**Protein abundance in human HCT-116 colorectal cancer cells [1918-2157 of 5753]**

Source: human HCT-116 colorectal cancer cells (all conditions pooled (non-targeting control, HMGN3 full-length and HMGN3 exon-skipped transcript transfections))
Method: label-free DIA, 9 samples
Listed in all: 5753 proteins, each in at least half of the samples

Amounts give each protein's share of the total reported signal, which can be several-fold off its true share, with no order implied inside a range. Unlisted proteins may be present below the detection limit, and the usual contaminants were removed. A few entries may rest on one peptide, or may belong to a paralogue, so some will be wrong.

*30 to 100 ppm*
AAMP (Angio-associated migratory cell protein)
AARSD1 (Alanyl-tRNA editing protein Aarsd1)
ABCD3 (ATP-binding cassette sub-family D member 3)
ACBD3 (Golgi resident protein GCP60)
ACSL1 (Long-chain-fatty-acid--CoA ligase 1)
ACTR1A (Alpha-centractin)
AGK (Acylglycerol kinase, mitochondrial)
AHNAK2 (Protein AHNAK2)
AKAP8 (A-kinase anchor protein 8)
ALDH1B1 (Aldehyde dehydrogenase X, mitochondrial)
AMPD2 (AMP deaminase 2)
ANLN (Anillin)
AP1M1 (AP-1 complex subunit mu-1)
AP3D1 (AP-3 complex subunit delta-1)
AREG (Amphiregulin)
ARF6 (ADP-ribosylation factor 6)
ARIH1 (E3 ubiquitin-protein ligase ARIH1)
ARL6IP5 (PRA1 family protein 3)
ATAD1 (Outer mitochondrial transmembrane helix translocase)
ATAD3B (ATPase family AAA domain-containing protein 3B)
ATP6V1G1 (V-type proton ATPase subunit G 1)
AUH (Methylglutaconyl-CoA hydratase, mitochondrial)
BLVRA (Biliverdin reductase A)
BROX (BRO1 domain-containing protein BROX)
BUD23 (18S rRNA (guanine-N(7))-methyltransferase)
CARHSP1 (Calcium-regulated heat-stable protein 1)
CAT (Catalase)
CCDC51 (Mitochondrial potassium channel)
CD151 (CD151 antigen)
CD2AP (CD2-associated protein)
CD9 (CD9 antigen)
CDC20 (Cell division cycle protein 20 homolog)
CDK5RAP3 (CDK5 regulatory subunit-associated protein 3)
CDKN1A (Cyclin-dependent kinase inhibitor 1)
CDKN2AIPNL (CDKN2AIP N-terminal-like protein)
CIT (Citron Rho-interacting kinase)
CLINT1 (Clathrin interactor 1)
CLIP2 (CAP-Gly domain-containing linker protein 2)
CLP1 (Polyribonucleotide 5'-hydroxyl-kinase Clp1)
CLPB (Mitochondrial disaggregase)
CLPTM1 (Putative lipid scramblase CLPTM1)
CMBL (Carboxymethylenebutenolidase homolog)
CMSS1 (Protein CMSS1)
CNRIP1 (CB1 cannabinoid receptor-interacting protein 1)
COA3 (Cytochrome c oxidase assembly factor 3 homolog, mitochondrial)
COPG2 (Coatomer subunit gamma-2)
COPS2 (COP9 signalosome complex subunit 2)
COPS6 (COP9 signalosome complex subunit 6)
COPS8 (COP9 signalosome complex subunit 8)
CPD (Carboxypeptidase D)
CPSF3 (Cleavage and polyadenylation specificity factor subunit 3)
CRNKL1 (Crooked neck-like protein 1)
CSTF1 (Cleavage stimulation factor subunit 1)
CXADR (Coxsackievirus and adenovirus receptor)
DBNL (Drebrin-like protein)
DCAF7 (DDB1- and CUL4-associated factor 7)
DDX28 (Probable ATP-dependent RNA helicase DDX28)
DNAJB12 (DnaJ homolog subfamily B member 12)
DNAJC19 (Mitochondrial import inner membrane translocase subunit TIM14)
DNPEP (Aspartyl aminopeptidase)
DPF2 (Zinc finger protein ubi-d4)
DPP7 (Dipeptidyl peptidase 2)
DYNC1LI2 (Cytoplasmic dynein 1 light intermediate chain 2)
DYNLL1 (Dynein light chain 1, cytoplasmic)
DYNLRB1 (Dynein light chain roadblock-type 1)
ELP1 (Elongator complex protein 1)
ENSA (Alpha-endosulfine)
ERRFI1 (ERBB receptor feedback inhibitor 1)
ESF1 (ESF1 homolog)
FAM50A (Protein FAM50A)
FAT1 (Protocadherin Fat 1)
FKBP9 (Peptidyl-prolyl cis-trans isomerase FKBP9)
FLII (Protein flightless-1 homolog)
FLNC (Filamin-C)
GGH (Gamma-glutamyl hydrolase)
GIPC1 (PDZ domain-containing protein GIPC1)
GLRX3 (Glutaredoxin-3)
GPC1 (Glypican-1)
GPKOW (G-patch domain and KOW motifs-containing protein)
GPRC5A (Retinoic acid-induced protein 3)
GRAMD1C (Protein Aster-C)
HAGH (Hydroxyacylglutathione hydrolase, mitochondrial)
HCCS (Holocytochrome c-type synthase)
HDAC1 (Histone deacetylase 1)
HDAC2 (Histone deacetylase 2)
HDHD3 (Haloacid dehalogenase-like hydrolase domain-containing protein 3)
HELLS (Lymphoid-specific helicase)
HEXIM1 (Protein HEXIM1)
HGH1 (Protein HGH1 homolog)
IL18 (Interleukin-18)
ILVBL (2-hydroxyacyl-CoA lyase 2)
IMP3 (U3 small nucleolar ribonucleoprotein protein IMP3)
ITPK1 (Inositol-tetrakisphosphate 1-kinase)
LAS1L (Ribosomal biogenesis protein LAS1L)
LHPP (Phospholysine phosphohistidine inorganic pyrophosphate phosphatase)
LSM4 (U6 snRNA-associated Sm-like protein LSm4)
MAIP1 (m-AAA protease-interacting protein 1, mitochondrial)
MAP2K4 (Dual specificity mitogen-activated protein kinase kinase 4)
MAPT (Microtubule-associated protein tau)
MET (Hepatocyte growth factor receptor)
METTL3 (N(6)-adenosine-methyltransferase catalytic subunit METTL3)
MGST2 (Microsomal glutathione S-transferase 2)
MGST3 (Glutathione S-transferase 3, mitochondrial)
MIEN1 (Migration and invasion enhancer 1)
MKKS (Molecular chaperone MKKS)
MMS19 (MMS19 nucleotide excision repair protein homolog)
MPHOSPH8 (M-phase phosphoprotein 8)
MRPL21 (Large ribosomal subunit protein bL21m)
MRPL24 (Large ribosomal subunit protein uL24m)
MRPL4 (Large ribosomal subunit protein uL4m)
MRPL46 (Large ribosomal subunit protein mL46)
MRPL53 (Large ribosomal subunit protein mL53)
MRPS11 (Small ribosomal subunit protein uS11m)
MRPS12 (Small ribosomal subunit protein uS12m)
MRPS14 (Small ribosomal subunit protein uS14m)
MTCH1 (Mitochondrial carrier homolog 1)
MTX1 (Metaxin-1)
MYO1D (Unconventional myosin-Id)
NCBP3 (Nuclear cap-binding protein subunit 3)
NDUFA6 (NADH dehydrogenase [ubiquinone] 1 alpha subcomplex subunit 6)
NDUFB3 (NADH dehydrogenase [ubiquinone] 1 beta subcomplex subunit 3)
NDUFB6 (NADH dehydrogenase [ubiquinone] 1 beta subcomplex subunit 6)
NDUFC2 (NADH dehydrogenase [ubiquinone] 1 subunit C2)
NDUFS5 (NADH dehydrogenase [ubiquinone] iron-sulfur protein 5)
NPC1 (NPC intracellular cholesterol transporter 1)
NRBP1 (Nuclear receptor-binding protein)
NRF1 (Nuclear respiratory factor 1)
NSDHL (Sterol-4-alpha-carboxylate 3-dehydrogenase, decarboxylating)
NUCB2 (Nucleobindin-2)
NUDCD2 (NudC domain-containing protein 2)
NUP188 (Nucleoporin NUP188)
NUP88 (Nuclear pore complex protein Nup88)
NXF1 (Nuclear RNA export factor 1)
OCIAD2 (OCIA domain-containing protein 2)
OCLN (Occludin)
OGDH (2-oxoglutarate dehydrogenase complex component E1)
OGT (UDP-N-acetylglucosamine--peptide N-acetylglucosaminyltransferase 110 kDa subunit)
OXA1L (Mitochondrial inner membrane protein OXA1L)
PEX14 (Peroxisomal membrane protein PEX14)
PFAS (Phosphoribosylformylglycinamidine synthase)
PFKFB4 (6-phosphofructo-2-kinase/fructose-2,6-bisphosphatase 4)
POGZ (Pogo transposable element with ZNF domain)
POLR1B (DNA-directed RNA polymerase I subunit RPA2)
POLR1E (DNA-directed RNA polymerase I subunit RPA49)
POLR2H (DNA-directed RNA polymerases I, II, and III subunit RPABC3)
POLRMT (DNA-directed RNA polymerase, mitochondrial)
PPAN (Suppressor of SWI4 1 homolog)
PPIE (Peptidyl-prolyl cis-trans isomerase E)
PPIF (Peptidyl-prolyl cis-trans isomerase F, mitochondrial)
PPIL3 (Peptidyl-prolyl cis-trans isomerase-like 3)
PPP1R13L (RelA-associated inhibitor)
PPP2CB (Serine/threonine-protein phosphatase 2A catalytic subunit beta isoform)
PPP3R1 (Calcineurin subunit B type 1)
PPP6C (Serine/threonine-protein phosphatase 6 catalytic subunit)
PRDX4 (Peroxiredoxin-4)
PRPF38A (Pre-mRNA-splicing factor 38A)
PRPSAP2 (Phosphoribosyl pyrophosphate synthase-associated protein 2)
PTGES2 (Prostaglandin E synthase 2)
PTGFRN (Prostaglandin F2 receptor negative regulator)
PTPN1 (Tyrosine-protein phosphatase non-receptor type 1)
PTPN23 (Tyrosine-protein phosphatase non-receptor type 23)
QTRT1 (Queuine tRNA-ribosyltransferase catalytic subunit 1)
RAB3D (Ras-related protein Rab-3D)
RABGGTB (Geranylgeranyl transferase type-2 subunit beta)
RBM33 (RNA-binding protein 33)
RDH14 (Retinol dehydrogenase 14)
RHOT1 (Mitochondrial Rho GTPase 1)
RPLP1 (Large ribosomal subunit protein P1)
RPP30 (Ribonuclease P protein subunit p30)
RPP38 (Ribonuclease P protein subunit p38)
RRAS (Ras-related protein R-Ras)
RRP36 (Ribosomal RNA processing protein 36 homolog)
RTN3 (Reticulon-3)
SAMHD1 (Deoxynucleoside triphosphate triphosphohydrolase SAMHD1)
SAR1A (Small COPII coat GTPase SAR1A)
SCAMP3 (Secretory carrier-associated membrane protein 3)
SCO2 (Protein SCO2 homolog, mitochondrial)
SDC1 (Syndecan-1)
SDF2L1 (Stromal cell-derived factor 2-like protein 1)
SDF4 (45 kDa calcium-binding protein)
SEC23B (Protein transport protein Sec23B)
SEC23IP (SEC23-interacting protein)
SEC24D (Protein transport protein Sec24D)
SEH1L (Nucleoporin SEH1)
SERPINB9 (Serpin B9)
SET (Protein SET)
SF3B5 (Splicing factor 3B subunit 5)
SGPL1 (Sphingosine-1-phosphate lyase 1)
SH3GLB2 (Endophilin-B2)
SHMT1 (Serine hydroxymethyltransferase, cytosolic)
SLC30A7 (Zinc transporter 7)
SLC39A10 (Zinc transporter ZIP10)
SLC4A7 (Sodium bicarbonate cotransporter 3)
SLK (STE20-like serine/threonine-protein kinase)
SMARCA1 (SWI/SNF-related matrix-associated actin-dependent regulator of chromatin subfamily A member 1)
SMARCC2 (SWI/SNF complex subunit SMARCC2)
SMARCD2 (SWI/SNF-related matrix-associated actin-dependent regulator of chromatin subfamily D member 2)
SMC2 (Structural maintenance of chromosomes protein 2)
SMCHD1 (Structural maintenance of chromosomes flexible hinge domain-containing protein 1)
SNRPC (U1 small nuclear ribonucleoprotein C)
SNX27 (Sorting nexin-27)
SPAG9 (C-Jun-amino-terminal kinase-interacting protein 4)
SRP72 (Signal recognition particle subunit SRP72)
STRN (Striatin)
SUN1 (SUN domain-containing protein 1)
SUPT6H (Transcription elongation factor SPT6)
TBL1XR1 (F-box-like/WD repeat-containing protein TBL1XR1)
TBL3 (Transducin beta-like protein 3)
TFB2M (Dimethyladenosine transferase 2, mitochondrial)
TIMM10 (Mitochondrial import inner membrane translocase subunit Tim10)
TIPRL (TIP41-like protein)
TMEM126A (Transmembrane protein 126A)
TMX2 (Thioredoxin-related transmembrane protein 2)
TPM1 (Tropomyosin alpha-1 chain)
TRA2A (Transformer-2 protein homolog alpha)
TRIM47 (E3 ubiquitin-protein ligase TRIM47)
TRIP12 (E3 ubiquitin-protein ligase TRIP12)
TSC22D1 (TSC22 domain family protein 1)
TXLNA (Alpha-taxilin)
UBE2A (Ubiquitin-conjugating enzyme E2 A)
UBE2Q1 (Ubiquitin-conjugating enzyme E2 Q1)
UFL1 (E3 UFM1-protein ligase 1)
USP14 (Ubiquitin carboxyl-terminal hydrolase 14)
UTP4 (U3 small nucleolar RNA-associated protein 4 homolog)
VPS25 (Vacuolar protein-sorting-associated protein 25)
VPS4B (Vacuolar protein sorting-associated protein 4B)
VTA1 (Vacuolar protein sorting-associated protein VTA1 homolog)
VTI1A (Vesicle transport through interaction with t-SNAREs homolog 1A)
WARS1 (Tryptophan--tRNA ligase, cytoplasmic)
WDR26 (WD repeat-containing protein 26)
WDR33 (pre-mRNA 3' end processing protein WDR33)
WDR46 (WD repeat-containing protein 46)
WDR5 (WD repeat-containing protein 5)
YAP1 (Transcriptional coactivator YAP1)
YKT6 (Synaptobrevin homolog YKT6)
ZC3H11A (Zinc finger CCCH domain-containing protein 11A)
ZC3H18 (Zinc finger CCCH domain-containing protein 18)
ZCCHC8 (Zinc finger CCHC domain-containing protein 8)
ZFP91 (E3 ubiquitin-protein ligase ZFP91)
ZNF706 (Zinc finger protein 706)